**Reticulocalbin-3 (CG9112), Drosophila melanogaster**

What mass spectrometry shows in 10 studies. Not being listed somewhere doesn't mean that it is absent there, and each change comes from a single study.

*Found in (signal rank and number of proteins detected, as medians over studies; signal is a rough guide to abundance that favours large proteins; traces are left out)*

* testis | no. 1300 of 5700 (1 study)
* S2 cells (Drosophila melanogaster with Cricket paralysis virus) | no. 670 of 1400 (1 study)
* S2 cells | no. 690 of 1400 (1 study)
* flight muscle | no. 1000 of 2200 (1 study)
* prepupa | no. 1900 of 6900 (1 study)
* larva | no. 1800 of 5000 (1 study)
* S2R+ cells | no. 1700 of 4200 (1 study)
* head | no. 2200 of 5300 (3 studies, 1700 to 2200)

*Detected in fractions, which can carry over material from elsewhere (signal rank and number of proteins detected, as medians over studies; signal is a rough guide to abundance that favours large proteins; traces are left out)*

* L2-4 cells, membranes | no. 630 of 3900 (1 study)
* L2-4 cells, cytoplasm | no. 870 of 3300 (1 study)
* L2-4 cells, soluble nuclear extract | no. 1000 of 3800 (1 study)

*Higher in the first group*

* POLγ exonuclease-deficient mtDNA mutator vs tamas wild-type control — fat body of third instar Drosophila melanogaster larvae — 1.9-fold (n=4)